Vitis vinifera VIT_02s0025g03590 Glutathione peroxidase [D7TW03]

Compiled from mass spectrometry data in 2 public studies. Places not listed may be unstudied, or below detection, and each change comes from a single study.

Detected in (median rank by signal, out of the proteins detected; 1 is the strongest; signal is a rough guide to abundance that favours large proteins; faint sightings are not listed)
- leaf petiole — #1400 of 3900 (1 study)
- leaf petiole (Vitis vinifera with Grapevine red blotch virus) — #1500 of 4000 (1 study)

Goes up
- post-veraison vs pre-veraison — berry mesocarp of Niagara Rosada grapevine — 6.7-fold (n=3)
- post-veraison vs veraison — berry mesocarp of Niagara Rosada grapevine — 4.7-fold (n=3)